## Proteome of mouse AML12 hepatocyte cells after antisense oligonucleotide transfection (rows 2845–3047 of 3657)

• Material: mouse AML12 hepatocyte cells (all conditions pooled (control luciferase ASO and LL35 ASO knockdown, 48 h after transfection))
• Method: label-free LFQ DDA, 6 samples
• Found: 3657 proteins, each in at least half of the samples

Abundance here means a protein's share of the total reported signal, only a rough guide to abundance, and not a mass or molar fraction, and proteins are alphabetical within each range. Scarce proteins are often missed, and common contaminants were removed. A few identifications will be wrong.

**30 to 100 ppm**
Aaas; Aars2; Abcd3; Abhd11; Adnp; Akr1e2; Aldh1a1/Aldh1a7; Alkbh5; Alpl; Aqr; Arfip2; Arhgef5; Ascc1; Atp6ap1.
Bckdhb; Brk1; Cbr1; Ccdc43; Ccdc97; Ccnk; Cd2bp2; Cdc34; Cdc73; Cdk5; Cdk9; Cep43; Chchd6; Chmp1a.
Cmas; Cnot2; Coq8b; Cth; Ctsl; Cxxc1; Dars2; Dbt; Ddx31; Dhrs13; Dhx30; Dis3l2; Dnajc1; Dock7.
Edc3; Ehbp1l1; Ehmt1; Eif2b1; Eif2b4; Ep300/Crebbp; Fahd1; Fdxr; Fis1; Gaa; Gna13; Gng10; Gns; Gpatch8.
Hdhd2; Herc4; Hexb; Hpdl; Kif4; Lcmt1; Lrba; Lrpap1; Map4k3; Mccc1; Mdp1; Msh3; Naglu; Ndc1.
Ndufa3; Ndufb8; Ndufb9; Nisch; Nop16; Nosip; Nptn; Nub1; P4ha2; Pbrm1; Pccb; Pdp2; Pex5; Pigs.
Plekhg3; Plk1; Pmvk; Poglut3; Ppp1r9b; Ppp4r3a; Ptpn1; Ptprk; Qtrt2; Rab11fip1; Rbm7; Reep6; Rnaseh2a; Rnaseh2c.
Rnf20; Rpap1; Rps6ka1; Runx2; Saal1; Safb2; Scpep1; Sec24b; Seh1l; Sfr1; Skic3; Slain2; Slc12a7; Slco2a1.
Smarcb1; Snapin; Snx15; Srp14; Ssna1; Stambpl1; Synj2bp; Tbc1d23; Tep1; Tle3; Tmem165; Traf2; Triobp; Trmt5.
Ube2c; Ube4b; Vmp1; Vps18; Vps36; Washc3; Wdhd1; Wiz.

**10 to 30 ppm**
Abhd5; Acox3; Agrn; Arhgap5; Arsa; Aurkb; Bcs1l; Casp6; Cip2a; Clcn5; Cnot11; Cnot4; Cpox; Cpsf4; Ctu1; Cyp2c40; Dlgap1.
Eif2ak2; Eif4e2; Emg1; Exoc1; Gatb; Gopc; Grcc10; Grk2; Gtf2e2; Haus5; Hbs1l; Jag1; Kdm3a; Kif13b; Lrrfip2; Ltbp3; Luzp1.
Map4k4; Mre11; Mrpl11; Mrpl17; Mrpl24; Mtmr2; Nfkb1; Nfs1; Pgpep1; Pik3ap1; Pik3r4; Polr1a; Ppig; Ppp2r5e; Q5EBG8 (Uncharacterized protein C1orf50 homolog); Rab35; Rabep2.
Rps19bp1; Serpinb9; Slc12a9; Slc4a7; Snx4; Sqle; Steep1; Sun1; Tcf25; Timm10b; Tiprl; Tp53bp1; Traf3ip1; Tsen34; Wdr4; Wwc2; Xrn1.
Yy1.